# Proximity labelling of wild-type TTP-APEX2 versus GFP-APEX2 in human HEK293T cells

Tristetraprolin (TTP, ZFP36) is an RNA-binding protein whose tandem zinc fingers bind AU-rich elements in the 3' UTRs of inflammatory mRNAs and recruit decay machinery. Wild-type TTP fused to the peroxidase APEX2 was induced with doxycycline in HEK293T cells, so that proteins near the bait were biotinylated, captured on streptavidin beads and compared with a GFP-APEX2 control.

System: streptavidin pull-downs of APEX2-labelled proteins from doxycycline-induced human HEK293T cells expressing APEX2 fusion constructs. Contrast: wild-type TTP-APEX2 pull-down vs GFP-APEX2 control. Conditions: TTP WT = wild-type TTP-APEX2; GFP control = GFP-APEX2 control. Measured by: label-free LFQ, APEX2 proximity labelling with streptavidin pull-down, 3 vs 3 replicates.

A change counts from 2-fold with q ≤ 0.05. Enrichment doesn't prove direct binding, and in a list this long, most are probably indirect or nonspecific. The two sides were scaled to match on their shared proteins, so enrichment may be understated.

Of 2623 proteins compared, 143 were enriched.

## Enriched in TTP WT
- MID1 – E3 ubiquitin-protein ligase Midline-1	24×
- RBMS1 – RNA-binding motif, single-stranded-interacting protein 1	18×
- MEX3A – RNA-binding protein MEX3A	12×
- IGF2BP2 – Insulin-like growth factor 2 mRNA-binding protein 2	11×
- CNOT2 – CCR4-NOT transcription complex subunit 2	10×
- MSI1 – RNA-binding protein Musashi homolog 1	9.6×
- DZIP3 – E3 ubiquitin-protein ligase DZIP3	8.5×
- LSM14A – Protein LSM14 homolog A	7.4×
- RBM38/RBM24 – RNA-binding protein 38	7.1×
- LSM14B – Protein LSM14 homolog B	6.8×
- DCP1B – mRNA-decapping enzyme 1B	6.5×
- MOV10 – Helicase MOV-10	6.2×
- CNOT3 – CCR4-NOT transcription complex subunit 3	6.1×
- HELZ – Probable helicase with zinc finger domain	5.9×
- CNOT4 – CCR4-NOT transcription complex subunit 4	5.5×
- EIF4ENIF1 – Eukaryotic translation initiation factor 4E transporter	5.4×
- TNRC6A – Trinucleotide repeat-containing gene 6A protein	4.9×
- PATL1 – Protein PAT1 homolog 1	4.9×
- AGO2 – Protein argonaute-2	4.7×
- MSI2 – RNA-binding protein Musashi homolog 2	4.7×
- PUM2 – Pumilio homolog 2	4.6×
- DCP1A – mRNA-decapping enzyme 1A	4.4×
- PUM1 – Pumilio homolog 1	4.3×
- RC3H2 – Roquin-2	4.3×
- EDC3 – Enhancer of mRNA-decapping protein 3	4.2×
- GIGYF2 – GRB10-interacting GYF protein 2	4.2×
- CNOT1 – CCR4-NOT transcription complex subunit 1	4.2×
- MCRIP2 – MAPK regulated corepressor interacting protein 2	4.2×
- XRN1 – 5'-3' exoribonuclease 1	4.2×
- MARF1 – Meiosis regulator and mRNA stability factor 1	4.1×
- GPBP1 – Vasculin	4×
- FUBP3 – Far upstream element-binding protein 3	3.9×
- DCP2 – m7GpppN-mRNA hydrolase	3.9×
- TIAL1 – Nucleolysin TIAR	3.8×
- EIF4A2 – Eukaryotic initiation factor 4A-II	3.7×
- CASC3 – Protein CASC3	3.7×
- YTHDF3 – YTH domain-containing family protein 3	3.6×
- NUFIP2 – FMR1-interacting protein NUFIP2	3.6×
- CRYBG3 – Very large A-kinase anchor protein	3.6×
- R3HDM2 – R3H domain-containing protein 2	3.6×
- YTHDF2 – YTH domain-containing family protein 2	3.5×
- SMG7 – Nonsense-mediated mRNA decay factor SMG7	3.5×
- ISYNA1 – Inositol-3-phosphate synthase 1	3.4×
- AGO3 – Protein argonaute-3	3.4×
- TNRC6B – Trinucleotide repeat-containing gene 6B protein	3.4×
- RC3H1 – Roquin-1	3.2×
- GEMIN8 – Gem-associated protein 8	3×
- UBAP2 – Ubiquitin-associated protein 2	3×
- VPS37C – Vacuolar protein sorting-associated protein 37C	3×
- PXN – Paxillin	3×
- EDC4 – Enhancer of mRNA-decapping protein 4	3×
- TIA1 – Cytotoxic granule associated RNA binding protein TIA1	3×
- ATXN2 – Ataxin-2	2.9×
- CNOT9 – CCR4-NOT transcription complex subunit 9	2.9×
- TES – Testin	2.9×
- NFATC1 – Nuclear factor of activated T-cells, cytoplasmic 1	2.9×
- YTHDF1 – YTH domain-containing family protein 1	2.9×
- ACAP2 – Arf-GAP with coiled-coil, ANK repeat and PH domain-containing protein 2	2.8×
- OBI1 – ORC ubiquitin ligase 1	2.8×
- ATXN2L – Ataxin-2-like protein	2.8×
- CDC23 – Cell division cycle protein 23 homolog	2.8×
- DCTPP1 – dCTP pyrophosphatase 1	2.8×
- R3HDM1 – R3H domain-containing protein 1	2.8×
- CNOT8 – CCR4-NOT transcription complex subunit 8	2.8×
- FXR1 – RNA-binding protein FXR1	2.8×
- CELF1 – CUGBP Elav-like family member 1	2.8×
- SPAG5 – Sperm-associated antigen 5	2.7×
- TRIP6 – Thyroid receptor-interacting protein 6	2.7×
- IGF2BP1 – Insulin-like growth factor 2 mRNA-binding protein 1	2.7×
- PABPC4 – Polyadenylate-binding protein 4	2.7×
- CEP85 – Centrosomal protein of 85 kDa	2.7×
- MTUS1 – Microtubule-associated tumor suppressor 1	2.7×
- FAM193B – Protein FAM193B	2.7×
- SMG1 – Serine/threonine-protein kinase SMG1	2.6×
- CSDE1 – Cold shock domain-containing protein E1	2.6×
- CLUH – Clustered mitochondria protein homolog	2.6×
- POLR3B – DNA-directed RNA polymerase III subunit RPC2	2.6×
- CNOT10 – CCR4-NOT transcription complex subunit 10	2.6×
- UNK – RING finger protein unkempt homolog	2.6×
- NAV1 – Neuron navigator 1	2.5×
- DDX6 – Probable ATP-dependent RNA helicase DDX6	2.5×
- TOP3B – DNA topoisomerase 3-beta-1	2.5×
- MKRN2 – E3 ubiquitin-protein ligase makorin-2	2.5×
- DNAJC2 – DnaJ homolog subfamily C member 2	2.5×
- TNRC6C – Trinucleotide repeat-containing gene 6C protein	2.4×
- TUT4 – Terminal uridylyltransferase 4	2.4×
- FASN – Fatty acid synthase	2.4×
- UBAP2L – Ubiquitin-associated protein 2-like	2.4×
- APEH – Acylamino-acid-releasing enzyme	2.4×
- PSME2 – Proteasome activator complex subunit 2	2.4×
- IGF2BP3 – Insulin-like growth factor 2 mRNA-binding protein 3	2.4×
- MMS19 – MMS19 nucleotide excision repair protein homolog	2.4×
- FSCN1 – Fascin	2.4×
- ELP2 – Elongator complex protein 2	2.4×
- EIF4G1 – Eukaryotic translation initiation factor 4 gamma 1	2.4×
- ZC3H7A – Zinc finger CCCH domain-containing protein 7A	2.3×
- PABPC1/PABPC3 – Polyadenylate-binding protein 1	2.3×
- PPAT – Amidophosphoribosyltransferase	2.3×
- FAM98A – Protein FAM98A	2.3×
- ACLY – ATP-citrate synthase	2.3×
- PSMD2 – 26S proteasome non-ATPase regulatory subunit 2	2.3×
- LSG1 – Large subunit GTPase 1 homolog	2.3×
- PARP4 – Protein mono-ADP-ribosyltransferase PARP4	2.3×
- IPO4 – Importin-4	2.2×
- CNN2 – Calponin-2	2.2×
- TELO2 – Telomere length regulation protein TEL2 homolog	2.2×
- GEMIN6 – Gem-associated protein 6	2.2×
- MPDZ – Multiple PDZ domain protein	2.2×
- AKAP1 – A-kinase anchor protein 1, mitochondrial	2.2×
- OTUD4 – OTU domain-containing protein 4	2.2×
- DSP – Desmoplakin	2.2×
- RPS6KA3 – Ribosomal protein S6 kinase alpha-3	2.2×
- FMR1 – Fragile X messenger ribonucleoprotein 1	2.2×
- FNDC3B – Fibronectin type III domain-containing protein 3B	2.2×
- RNF214 – RING finger protein 214	2.2×
- EIF4B – Eukaryotic translation initiation factor 4B	2.2×
- TARBP2 – RISC-loading complex subunit TARBP2	2.1×
- R3HCC1L – Coiled-coil domain-containing protein R3HCC1L	2.1×
- VARS1 – Valine--tRNA ligase	2.1×
- HCCS – Holocytochrome c-type synthase	2.1×
- ZC3H7B – Zinc finger CCCH domain-containing protein 7B	2.1×
- CAPRIN1 – Caprin-1	2.1×
- LASP1 – LIM and SH3 domain protein 1	2.1×
- CNOT11 – CCR4-NOT transcription complex subunit 11	2.1×
- LARP1 – La-related protein 1	2.1×
- PLCG2 – 1-phosphatidylinositol 4,5-bisphosphate phosphodiesterase gamma-2	2.1×
- AURKA – Aurora kinase A	2.1×
- SYNCRIP – Heterogeneous nuclear ribonucleoprotein Q	2.1×
- SAMD4B – Protein Smaug homolog 2	2.1×
- PEF1 – Peflin	2×
- PHLDB2 – Pleckstrin homology-like domain family B member 2	2×
- PTK2 – Focal adhesion kinase 1	2×
- PIKFYVE – 1-phosphatidylinositol 3-phosphate 5-kinase	2×
- CIAO1 – Probable cytosolic iron-sulfur protein assembly protein CIAO1	2×
- PASK – PAS domain-containing serine/threonine-protein kinase	2×
- ZYX – Zyxin	2×
- NFX1 – Transcriptional repressor NF-X1	2×
- CNBP – CCHC-type zinc finger nucleic acid binding protein	2×
- RIPK1 – Receptor-interacting serine/threonine-protein kinase 1	2×
- CSRP2 – Cysteine and glycine-rich protein 2	2×
- YBX1 – Y-box-binding protein 1	2×
- PANK4 – 4'-phosphopantetheine phosphatase	2×
- CCDC85C – Coiled-coil domain-containing protein 85C	2×

Many of the enriched proteins are well-known mRNA decay and repression factors: CCR4-NOT subunits (CNOT1-4), decapping factors (DCP1A, DCP1B, EDC3, PATL1), the exonuclease XRN1, P-body proteins LSM14A and LSM14B, and the miRNA effectors AGO2, TNRC6A and TNRC6B. Histones are strongly depleted relative to the GFP control.